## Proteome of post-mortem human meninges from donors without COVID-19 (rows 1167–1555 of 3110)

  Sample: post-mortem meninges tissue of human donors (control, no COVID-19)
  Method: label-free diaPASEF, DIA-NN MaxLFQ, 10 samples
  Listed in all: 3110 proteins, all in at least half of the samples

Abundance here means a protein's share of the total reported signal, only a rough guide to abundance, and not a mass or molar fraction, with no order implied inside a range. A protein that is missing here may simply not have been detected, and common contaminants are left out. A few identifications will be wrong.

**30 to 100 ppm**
  ABAT
  ACAA2
  ACAD9
  ACADM
  ACOT9
  ACSL3
  ADSL
  AFG3L2
  AIDA
  AIMP1
  AIMP2
  AK4
  AKR7A2
  AMPD2
  ANK2
  ANKFY1
  ANP32B
  ANTXR1
  AP1B1
  AP1G1
  APPL1
  APPL2
  ARF4
  ARG1
  ARPC1A
  ARPC5L
  ARRB1
  ASL
  ATP5MG
  ATP5PD
  ATP6V0A1
  ATP6V1C1
  ATP6V1H
  B2M
  BAG6
  C11orf54
  C1QTNF3
  C2
  CACNA2D1
  CAD
  CADM4
  CAMK2D
  CAST
  CAV2
  CCAR2
  CCN5
  CD151
  CD177
  CD36
  CDC37
  CHI3L1
  CHMP1A
  CHMP2A
  CHMP3
  CHMP6
  CHP1
  CILP2
  CLIC2
  CLSTN1
  CLTA
  CLTB
  CNRIP1
  COLEC12
  COLGALT1
  COMMD2
  COPB1
  COPS2
  CORO2B
  COX7A2
  CPQ
  CPS1
  CPT1A
  CPXM1
  CRKL
  CSDE1
  CSK
  CSNK2A1/CSNK2A3
  CTBP1
  CTNND1
  CTSF
  CUL2
  CUL3
  CUL4A
  CYCS
  CYP1B1
  CYP4X1
  CYRIB
  DAG1
  DBN1
  DCPS
  DCTN3
  DDX17
  DDX3X
  DIABLO
  DIP2B
  DLAT
  DNAJA2
  DNAJB11
  DNM1L
  DNM3
  DPM1
  DTNA
  ECHS1
  ECI1
  ECM1
  EEF1B2
  EFEMP2
  EIF3B
  EIF3CL/EIF3C
  EIF3I
  EIF3L
  EIF4A2
  EIF4G1
  ELAVL1
  EMILIN2
  ENDOD1
  EPB41L1
  ERLIN2
  FAH
  FARSB
  FASN
  FBLN2
  FCGBP
  FDPS
  FHL1
  FKBP1A
  FKBP3
  FN3KRP
  FNTA
  FOLR2
  FRMPD4
  GARS1
  GATD1
  GATD3
  GBE1
  GBP1
  GDF10
  GH1
  GIMAP1
  GLG1
  GLS
  GMPR2
  GNAI2
  GPC6
  GPX1
  GRB2
  GRHPR
  GSTT1
  GUSB
  H2BC26
  H6PD
  HDLBP
  HMGB2
  HNMT
  HNRNPAB
  HNRNPD
  HNRNPDL
  HNRNPH3
  HNRNPL
  HNRNPUL2
  HSPA2
  HSPA4
  HSPB6
  HUWE1
  IARS1
  IDH3A
  IGBP1
  IGFBP2
  IGHV3-30/IGHV3-30-5
  IGHV3-64D
  IGKV1-17
  IL17D
  ILF2
  INF2
  IPO9
  ISLR
  ISYNA1
  ITGAL
  ITGAM
  KANK2
  KARS1
  KIAA1217
  KIF5B
  KLKB1
  LAMTOR3
  LASP1
  LBR
  LFNG
  LMNB1
  LMOD1
  LONP1
  LPP
  LRPAP1
  LSM1
  LSM6
  LSM8
  LYN
  LYVE1
  MACF1
  MACROD1
  MACROH2A2
  MAGOH/MAGOHB
  MAOA
  MAP4K4/MINK1/TNIK
  MAT2B
  MB
  MBP
  ME2
  MEST
  MLEC
  MOGS
  MRC2
  MTAP
  MXRA8
  MYH2
  MYL6B
  MYO18A
  NAP1L1
  NAPRT
  NAXD
  NDUFA8
  NDUFA9
  NDUFC2
  NEFL
  NEK9
  NENF
  NES
  NFASC
  NIBAN2
  NIPSNAP1
  NIT2
  NME2
  NOG
  NOMO3/NOMO1/NOMO2
  NPTX1
  NRAS/KRAS
  NRP1
  NUCB1
  NUDT16
  NUP93
  PABPN1
  PCBP1
  PCBP2
  PDCD10
  PDGFB
  PDGFRB
  PDGFRL
  PDHB
  PDIA6
  PDLIM4
  PECAM1
  PEF1
  PFDN6
  PGLS
  PICALM
  PIN1
  PLAT
  PLCD1
  PLCD3
  PLVAP
  PMVK
  POGLUT3
  POSTN
  PPA2
  PPCS
  PPIL1
  PPME1
  PREP
  PRKAR1A
  PRKAR2A
  PRKCA
  PRMT1
  PRPF8
  PSMB3
  PSMD7
  PSMD9
  PSPC1
  PTBP1
  PTPRC
  PYGL
  PZP
  RAB18
  RAB27B/RAB27A
  RAC1
  RAD23B
  RAP2B
  RBBP4/RBBP7
  RBM3
  RBM8A
  RBMX/RBMXL1
  RDH14
  RECK
  RELA
  RHEB
  RHOB
  RHOG
  RNASE3
  RNF123
  RNPEP
  RPL21
  RPL22
  RPL23A
  RPL24
  RPL7A
  RPS24
  RPS6
  RRBP1
  RTCB
  S100A13
  SAP18
  SARS1
  SART3
  SCYL2
  SDCBP
  SDHA
  SDHB
  SEC23A
  SEPTIN5
  SEPTIN9
  SERPINA5
  SERPINH1
  SF3B3
  SGCD
  SH3GL1
  SH3GLB2
  SLC3A2
  SNRPA1
  SNRPE
  SNX1
  SNX2
  SNX5
  SORBS1
  SORBS3
  SP100
  SPARCL1
  SPG11
  SPON1
  SPP1
  SQOR
  SRPX2
  SRSF10
  SSH3
  SSRP1
  STAT1
  STAT5B
  STEAP4
  STMN1
  SUN1
  SYNCRIP
  SYNGR2
  TFAM
  TJP2
  TMED10
  TMED4
  TMOD2
  TMT1A
  TMX1
  TNS2
  TOLLIP
  TOR1AIP1
  TP53I3
  TPD52L2
  TPM2
  TRA2A
  TSKU
  TSN
  TST
  TUBB6
  TWF1
  U2AF1
  UBA2
  UBE2I
  UBR4
  UQCRC2
  UQCRFS1
  UQCRH
  UROD
  USO1
  USP5
  VAMP5
  VARS1
  VASP
  VPS4A
  VTA1
  WASHC5
  WASL
  WBP2
  XPO1
  ZC3H4